== GSTU19 Glutathione S-transferase U19 in Arabidopsis thaliana [Q9ZRW8] ==

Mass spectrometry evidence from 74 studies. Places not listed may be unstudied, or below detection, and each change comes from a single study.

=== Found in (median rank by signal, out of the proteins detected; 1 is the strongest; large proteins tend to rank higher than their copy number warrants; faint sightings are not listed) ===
  root: no. 120 of 4800 (7 studies, 21 to 210)
  whole plant: no. 140 of 4600 (5 studies, 88 to 200)
  seedling: no. 130 of 3800 (19 studies, middle half 110 to 210)
  cell suspension culture: no. 210 of 4800 (1 study)
  shoot: no. 210 of 4400 (5 studies, 67 to 260)
  leaf epidermis: no. 200 of 3700 (1 study)
  leaf epidermis (Arabidopsis thaliana with Fusarium graminearum): no. 200 of 3600 (1 study)
  seed: no. 140 of 1400 (3 studies, 120 to 190)
  seedling (Arabidopsis thaliana with Actinacidiphila bryophytorum): no. 200 of 2400 (1 study)
  cultured cells: no. 270 of 3500 (3 studies, 53 to 280)
  leaf: no. 230 of 2500 (15 studies, middle half 170 to 340)
  seedling (Arabidopsis thaliana with Actinacidiphila cocklensis): no. 240 of 2400 (1 study)
  leaf trichomes: no. 160 of 940 (1 study)
  rosette: no. 300 of 2500 (5 studies, 230 to 890)
  dry seed: no. 1200 of 2800 (1 study)

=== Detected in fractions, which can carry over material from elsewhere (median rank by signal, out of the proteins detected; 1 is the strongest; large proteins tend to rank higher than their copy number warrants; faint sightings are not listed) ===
  cell suspension culture, soluble fraction: no. 73 of 6000 (1 study)
  leaf apoplast, apoplastic fluid (Arabidopsis thaliana with Albugo laibachii): no. 97 of 2000 (1 study)
  leaf apoplast, apoplastic fluid (Arabidopsis thaliana with Albugo candida): no. 110 of 2000 (1 study)
  leaf, apoplastic fluid: no. 89 of 1300 (1 study)
  hypocotyl, cytosol: no. 170 of 2900 (1 study)
  seed, monosomes: no. 280 of 6300 (1 study)
  leaf apoplast, apoplastic fluid: no. 180 of 1400 (2 studies, 120 to 230)
  seed, polysomes: no. 400 of 5300 (1 study)
  cotyledon, soluble fraction: no. 280 of 1800 (1 study)
  root, plasma membrane: no. 520 of 4800 (1 study)
  cultured cells, clathrin-coated vesicles: no. 680 of 3400 (1 study)
  leaf, membranes: no. 740 of 2600 (1 study)
  shoot, thylakoids: no. 740 of 2600 (1 study)

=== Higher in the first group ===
  chromatin-enriched fraction of 5-day-old etiolated Arabidopsis thaliana al6 mutant seedling shoots | jasmonic acid vs control medium | 4-fold (n=3)
  leaves of 5-week-old Arabidopsis thaliana Col-0 plants | 8 h high light vs normal light | 1.6-fold (n=4)
  seeds of Arabidopsis thaliana Col-0 | 72 h vs 48 h after imbibition | 1.7-fold (n=3)
  seeds of Arabidopsis thaliana accession Cvi-0 vs seeds of Arabidopsis thaliana accession Col-0 | Cvi-0 vs Col-0, imbibed seeds, monosomal fraction | 2.2-fold (n=3)
  whole seedlings of Arabidopsis thaliana Col-0 grown 3 days in the dark | 48 h white light vs 0 h (etiolated) | 1.6-fold (n=3)
  whole seedlings of Arabidopsis thaliana Col-0 grown 3 days in the dark | 72 h white light vs 0 h (etiolated) | 1.7-fold (n=3)
  whole seedlings of Arabidopsis thaliana Col-0 grown 3 days in the dark | 96 h white light vs 0 h (etiolated) | 1.6-fold (n=3)
  Arabidopsis thaliana cell suspension cultures | light-grown vs dark-grown | 2-fold (n=4)

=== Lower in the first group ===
  Arabidopsis thaliana suspension cell cultures | phosphate vs phosphate-starved | 1.7-fold (n=4)
  Arabidopsis thaliana suspension cell cultures | phosphate vs phosphite | 1.7-fold (n=4)
  leaves of hydroponically grown Arabidopsis thaliana plants carrying dexamethasone-inducible HvCKX2 (DEX:CKX) | cold (5 °C, 7 days) at low light vs 20 °C at standard light, both with dexamethasone | 2.3-fold
  roots of 11-day-old Arabidopsis thaliana seedlings | 10 mM KNO3 vs 1 mM KNO3, in nlp7 mutant | 1.5-fold (n=4)
  seeds of Arabidopsis thaliana Col-0 | 48 h vs 26 h after imbibition | 1.5-fold (n=3)
  shoots of Arabidopsis thaliana seedlings | 48 h phosphate resupply vs continued phosphate starvation | 1.9-fold (n=4)

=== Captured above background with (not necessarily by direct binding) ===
  streptavidin-enriched biotinylated proteins from aerial parts of estradiol-induced transgenic Arabidopsis thaliana plants | MKK2-TurboID pull-down vs TurboID alone | 3.4-fold (n=3)
  GFP-trap pull-downs from rosette leaves of Arabidopsis thaliana 6 h after Pf0-1 avrRps4 infiltration | YFP-PAD4 pull-down vs YFP alone | 2.1-fold (n=4)

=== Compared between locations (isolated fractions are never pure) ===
  Arabidopsis thaliana | purified trichomes vs trichome-depleted leaf | 6.9-fold lower (n=4)

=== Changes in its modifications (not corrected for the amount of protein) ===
  K187 ubiquitination (K-ε-GG) (Q9ZRW8): 10-day-old Arabidopsis thaliana seedlings | dexamethasone (10 µM, 6 h, VND7 induction) vs mock, in VND7-VP16-GR line | quantified only in VND7 mock (n=4)
  K197 ubiquitination (K-ε-GG) (Q9ZRW8): 10-day-old Arabidopsis thaliana seedlings | dexamethasone (10 µM, 6 h, VND7 induction) vs mock, in VND7-VP16-GR line | 1.6-fold lower (n=4)